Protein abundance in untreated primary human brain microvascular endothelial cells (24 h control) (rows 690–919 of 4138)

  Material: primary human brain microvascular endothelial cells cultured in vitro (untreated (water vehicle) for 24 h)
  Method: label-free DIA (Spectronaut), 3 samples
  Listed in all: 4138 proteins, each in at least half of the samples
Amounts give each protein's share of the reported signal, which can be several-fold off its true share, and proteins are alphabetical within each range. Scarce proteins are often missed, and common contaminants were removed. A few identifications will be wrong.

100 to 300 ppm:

| gene name | protein |
| --- | --- |
| ACACA | Acetyl-CoA carboxylase 1 |
| ACAT1 | Acetyl-CoA acetyltransferase, mitochondrial |
| ACIN1 | Apoptotic chromatin condensation inducer in the nucleus |
| ACO1 | Cytoplasmic aconitate hydratase |
| ACOT9 | Acyl-coenzyme A thioesterase 9, mitochondrial |
| ACSL4 | Long-chain-fatty-acid--CoA ligase 4 |
| ADH5 | Alcohol dehydrogenase class-3 |
| AHNAK2 | Protein AHNAK2 |
| AKR1A1 | Aldo-keto reductase family 1 member A1 |
| ALDH9A1 | 4-trimethylaminobutyraldehyde dehydrogenase |
| AP1M1 | AP-1 complex subunit mu-1 |
| AP2B1 | AP-2 complex subunit beta |
| AP2M1 | AP-2 complex subunit mu |
| AP3B1 | AP-3 complex subunit beta-1 |
| ARHGAP18 | Rho GTPase-activating protein 18 |
| ARHGDIA | Rho GDP-dissociation inhibitor 1 |
| ARHGDIB | Rho GDP-dissociation inhibitor 2 |
| ARHGEF2 | Rho guanine nucleotide exchange factor 2 |
| ARL6IP5 | PRA1 family protein 3 |
| ATP5F1D | ATP synthase F(1) complex subunit delta, mitochondrial |
| BAG3 | BAG family molecular chaperone regulator 3 |
| BLVRA | Biliverdin reductase A |
| BUB3 | Mitotic checkpoint protein BUB3 |
| BZW1 | eIF5-mimic protein 2 |
| C1QBP | Complement component 1 Q subcomponent-binding protein, mitochondrial |
| CAPZA1 | F-actin-capping protein subunit alpha-1 |
| CARS1 | Cysteine--tRNA ligase, cytoplasmic |
| CAST | Calpastatin |
| CD44 | CD44 antigen |
| CDC42 | Cell division control protein 42 homolog |
| CDV3 | Protein CDV3 homolog |
| CNN3 | Calponin-3 |
| COPE | Coatomer subunit epsilon |
| COPS4 | COP9 signalosome complex subunit 4 |
| COX5A | Cytochrome c oxidase subunit 5A, mitochondrial |
| COX6B1 | Cytochrome c oxidase subunit 6B1 |
| COX7A2 | Cytochrome c oxidase subunit 7A2, mitochondrial |
| CPNE1 | Copine-1 |
| CSDE1 | Cold shock domain-containing protein E1 |
| CTPS1 | CTP synthase 1 |
| CTSZ | Cathepsin Z |
| CUL4B | Cullin-4B |
| DDAH2 | Putative hydrolase DDAH2 |
| DDX21 | Nucleolar RNA helicase 2 |
| DDX6 | Probable ATP-dependent RNA helicase DDX6 |
| DECR1 | 2,4-dienoyl-CoA reductase [(3E)-enoyl-CoA-producing], mitochondrial |
| DLAT | Dihydrolipoyllysine-residue acetyltransferase component of pyruvate dehydrogenase complex, mitochondrial |
| DLD | Dihydrolipoyl dehydrogenase, mitochondrial |
| DNAJC10 | DnaJ homolog subfamily C member 10 |
| DSTN | Destrin |
| DTYMK | Thymidylate kinase |
| DUT | Deoxyuridine 5'-triphosphate nucleotidohydrolase, mitochondrial |
| DYNC1I2 | Cytoplasmic dynein 1 intermediate chain 2 |
| DYSF | Dysferlin |
| ECHS1 | Enoyl-CoA hydratase, mitochondrial |
| EHD1 | EH domain-containing protein 1 |
| EHD3 | EH domain-containing protein 3 |
| EIF2A | Eukaryotic translation initiation factor 2A |
| EIF2S2 | Eukaryotic translation initiation factor 2 subunit 2 |
| EIF3F | Eukaryotic translation initiation factor 3 subunit F |
| EIF3G | Eukaryotic translation initiation factor 3 subunit G |
| EIF3I | Eukaryotic translation initiation factor 3 subunit I |
| EIF4A2 | Eukaryotic initiation factor 4A-II |
| EIF4H | Eukaryotic translation initiation factor 4H |
| EPB41L3 | Band 4.1-like protein 3 |
| ERO1A | ERO1-like protein alpha |
| EWSR1 | RNA-binding protein EWS |
| F11R | Junctional adhesion molecule A |
| FKBP10 | Peptidyl-prolyl cis-trans isomerase FKBP10 |
| FLOT2 | Flotillin-2 |
| FMNL2 | Formin-like protein 2 |
| FUBP3 | Far upstream element-binding protein 3 |
| FXR1 | RNA-binding protein FXR1 |
| GFPT1 | Glutamine--fructose-6-phosphate aminotransferase [isomerizing] 1 |
| GLOD4 | Glyoxalase domain-containing protein 4 |
| GLS | Glutaminase kidney isoform, mitochondrial |
| GNB1 | Guanine nucleotide-binding protein G(I)/G(S)/G(T) subunit beta-1 |
| GNG12 | Guanine nucleotide-binding protein G(I)/G(S)/G(O) subunit gamma-12 |
| GOT1 | Aspartate aminotransferase, cytoplasmic |
| GRIPAP1 | GRIP1-associated protein 1 |
| GTF2I | General transcription factor II-I |
| H2AC11/H2AC7/H2AC20/… | Histone H2A type 1 |
| H2AZ1/H2AZ2 | Histone H2A.Z |
| HMGB2 | High mobility group protein B2 |
| HMGB3 | High mobility group protein B3 |
| HNRNPA0 | Heterogeneous nuclear ribonucleoprotein A0 |
| HNRNPAB | Heterogeneous nuclear ribonucleoprotein A/B |
| HNRNPUL1 | Heterogeneous nuclear ribonucleoprotein U-like protein 1 |
| HSD17B10 | 3-hydroxyacyl-CoA dehydrogenase type-2 |
| HSPA4L | Heat shock 70 kDa protein 4L |
| IFI16 | Gamma-interferon-inducible protein 16 |
| IGF2BP2 | Insulin-like growth factor 2 mRNA-binding protein 2 |
| IKBIP | Inhibitor of nuclear factor kappa-B kinase-interacting protein |
| IPO5 | Importin-5 |
| IPO7 | Importin-7 |
| KHDRBS1 | KH domain-containing, RNA-binding, signal transduction-associated protein 1 |
| KPNA2 | Importin subunit alpha-1 |
| KTN1 | Kinectin |
| LMAN1 | Protein ERGIC-53 |
| LRRC47 | Leucine-rich repeat-containing protein 47 |
| LUZP1 | Leucine zipper protein 1 |
| MANF | Mesencephalic astrocyte-derived neurotrophic factor |
| MCM5 | DNA replication licensing factor MCM5 |
| ME2 | NAD-dependent malic enzyme, mitochondrial |
| MT2A | Metallothionein-2 |
| MTCH2 | Mitochondrial carrier homolog 2 |
| MYO5A | Unconventional myosin-Va |
| NAA15 | N-alpha-acetyltransferase 15, NatA auxiliary subunit |
| NAGK | N-acetyl-D-glucosamine kinase |
| NANS | N-acetylneuraminate-9-phosphate synthase |
| NDUFA4 | Cytochrome c oxidase subunit NDUFA4 |
| NDUFV1 | NADH dehydrogenase [ubiquinone] flavoprotein 1, mitochondrial |
| NIBAN2 | Protein Niban 2 |
| NPC2 | NPC intracellular cholesterol transporter 2 |
| NSF | Vesicle-fusing ATPase |
| NSUN2 | RNA cytosine C(5)-methyltransferase NSUN2 |
| NUCB1 | Nucleobindin-1 |
| NUDT21 | Cleavage and polyadenylation specificity factor subunit 5 |
| NUDT5 | ADP-sugar pyrophosphatase |
| NUMA1 | Nuclear mitotic apparatus protein 1 |
| NUP107 | Nuclear pore complex protein Nup107 |
| NUP93 | Nuclear pore complex protein Nup93 |
| OAT | Ornithine aminotransferase, mitochondrial |
| PABPC4 | Polyadenylate-binding protein 4 |
| PAPSS2 | Bifunctional 3'-phosphoadenosine 5'-phosphosulfate synthase 2 |
| PCMT1 | Protein-L-isoaspartate(D-aspartate) O-methyltransferase |
| PDHA1 | Pyruvate dehydrogenase E1 component subunit alpha, somatic form, mitochondrial |
| PDIA5 | Protein disulfide-isomerase A5 |
| PDLIM7 | PDZ and LIM domain protein 7 |
| PEA15 | Astrocytic phosphoprotein PEA-15 |
| PFKL | ATP-dependent 6-phosphofructokinase, liver type |
| PGRMC1 | Membrane-associated progesterone receptor component 1 |
| PGRMC2 | Membrane-associated progesterone receptor component 2 |
| PPP2R2A | Serine/threonine-protein phosphatase 2A 55 kDa regulatory subunit B alpha isoform |
| PRCP | Lysosomal Pro-X carboxypeptidase |
| PREP | Prolyl endopeptidase |
| PRKAR1A | cAMP-dependent protein kinase type I-alpha regulatory subunit |
| PRKAR2A | cAMP-dependent protein kinase type II-alpha regulatory subunit |
| PRPF6 | Pre-mRNA-processing factor 6 |
| PSAP | Prosaposin |
| PSAT1 | Phosphoserine aminotransferase |
| PSMA2 | Proteasome subunit alpha type-2 |
| PSMA3 | Proteasome subunit alpha type-3 |
| PSMB2 | Proteasome subunit beta type-2 |
| PSMB4 | Proteasome subunit beta type-4 |
| PSMC6 | 26S proteasome regulatory subunit 10B |
| PSMD14 | 26S proteasome non-ATPase regulatory subunit 14 |
| PSMD4 | 26S proteasome non-ATPase regulatory subunit 4 |
| PSMD5 | 26S proteasome non-ATPase regulatory subunit 5 |
| PSMD8 | 26S proteasome non-ATPase regulatory subunit 8 |
| PTBP2 | Polypyrimidine tract-binding protein 2 |
| PUF60 | Poly(U)-binding-splicing factor PUF60 |
| RANBP1 | Ran-specific GTPase-activating protein |
| RBM3 | RNA-binding protein 3 |
| RCC1 | Regulator of chromosome condensation |
| RCC2 | Protein RCC2 |
| RCN3 | Reticulocalbin-3 |
| RPL19 | Large ribosomal subunit protein eL19 |
| RPL23A | Large ribosomal subunit protein uL23 |
| RPL24 | Large ribosomal subunit protein eL24 |
| RPL28 | Large ribosomal subunit protein eL28 |
| RPL29 | Large ribosomal subunit protein eL29 |
| RPL34 | Large ribosomal subunit protein eL34 |
| RPL35A | Large ribosomal subunit protein eL33 |
| RPL36AL | Ribosomal protein eL42-like |
| RPS17 | Small ribosomal subunit protein eS17 |
| RPS23 | Small ribosomal subunit protein uS12 |
| RPS29 | Small ribosomal subunit protein uS14 |
| RSU1 | Ras suppressor protein 1 |
| RTCB | RNA-splicing ligase RtcB homolog |
| SAR1A | Small COPII coat GTPase SAR1A |
| SCARB2 | Lysosome membrane protein 2 |
| SCP2 | Sterol carrier protein 2 |
| SCRN1 | Secernin-1 |
| SDHA | Succinate dehydrogenase [ubiquinone] flavoprotein subunit, mitochondrial |
| SEC22B | Vesicle-trafficking protein SEC22b |
| SEC24C | Protein transport protein Sec24C |
| SEC61A1 | Protein transport protein Sec61 subunit alpha isoform 1 |
| SEC61B | Protein transport protein Sec61 subunit beta |
| SEPTIN6 | Septin-6 |
| SERBP1 | SERPINE1 mRNA-binding protein 1 |
| SF3A1 | Splicing factor 3A subunit 1 |
| SH3BGRL | Adapter SH3BGRL |
| SKP1 | S-phase kinase-associated protein 1 |
| SLC25A4 | ADP/ATP translocase 1 |
| SNRPD1 | Small nuclear ribonucleoprotein Sm D1 |
| SNU13 | NHP2-like protein 1 |
| SNX3 | Sorting nexin-3 |
| SOD1 | Superoxide dismutase [Cu-Zn] |
| SPARC | SPARC |
| SQOR | Sulfide:quinone oxidoreductase, mitochondrial |
| SRP68 | Signal recognition particle subunit SRP68 |
| SRRT | Serrate RNA effector molecule homolog |
| SRSF11 | Serine/arginine-rich splicing factor 11 |
| SRSF9 | Serine/arginine-rich splicing factor 9 |
| SSRP1 | FACT complex subunit SSRP1 |
| STAT3 | Signal transducer and activator of transcription 3 |
| STOML2 | Stomatin-like protein 2, mitochondrial |
| SUB1 | Activated RNA polymerase II transcriptional coactivator p15 |
| SUMO3 | Small ubiquitin-related modifier 3 |
| SUPT16H | FACT complex subunit SPT16 |
| TBCB | Tubulin-folding cofactor B |
| TFRC | Transferrin receptor protein 1 |
| TJP1 | Tight junction protein 1 |
| TMED9 | Transmembrane emp24 domain-containing protein 9 |
| TMOD3 | Tropomodulin-3 |
| TPP2 | Tripeptidyl-peptidase 2 |
| TRIM25 | E3 ubiquitin/ISG15 ligase TRIM25 |
| TRIOBP | TRIO and F-actin-binding protein |
| TSN | Translin |
| TWF2 | Twinfilin-2 |
| TXNL1 | Thioredoxin-like protein 1 |
| U2AF2 | Splicing factor U2AF 65 kDa subunit |
| UBE2I | SUMO-conjugating enzyme UBC9 |
| UBE2L3 | Ubiquitin-conjugating enzyme E2 L3 |
| UBR4 | E3 ubiquitin-protein ligase UBR4 |
| UGP2 | UTP--glucose-1-phosphate uridylyltransferase |
| UNC45A | Protein unc-45 homolog A |
| UPF1 | Regulator of nonsense transcripts 1 |
| UQCRC2 | Cytochrome b-c1 complex subunit 2, mitochondrial |
| UQCRFS1 | Cytochrome b-c1 complex subunit Rieske, mitochondrial |
| UROD | Uroporphyrinogen decarboxylase |
| USO1 | General vesicular transport factor p115 |
| VAPA | Vesicle-associated membrane protein-associated protein A |
| VASP | Vasodilator-stimulated phosphoprotein |
| XPNPEP1 | Xaa-Pro aminopeptidase 1 |
| XPO1 | Exportin-1 |
| YBX3 | Y-box-binding protein 3 |
| YKT6 | Synaptobrevin homolog YKT6 |
| ZNF185 | Zinc finger protein 185 |